## Sus scrofa A0A286ZUL8 (Ig-like domain-containing protein)

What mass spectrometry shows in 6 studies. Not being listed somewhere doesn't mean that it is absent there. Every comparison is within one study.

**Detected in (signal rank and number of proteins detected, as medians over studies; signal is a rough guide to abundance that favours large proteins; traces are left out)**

- lung [#460 of 6100 (1 study)]
- cerebrospinal fluid [#180 of 740 (1 study)]
- fermented sausage (Sus scrofa with Lactococcus lactis) [#600 of 1900 (1 study)]
- skeletal muscle [#850 of 3000 (1 study)]
- liver [#1200 of 1900 (1 study)]

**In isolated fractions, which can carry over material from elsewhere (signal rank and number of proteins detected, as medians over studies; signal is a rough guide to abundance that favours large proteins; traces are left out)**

- blood plasma, depleted of abundant proteins [#17 of 130 (1 study)]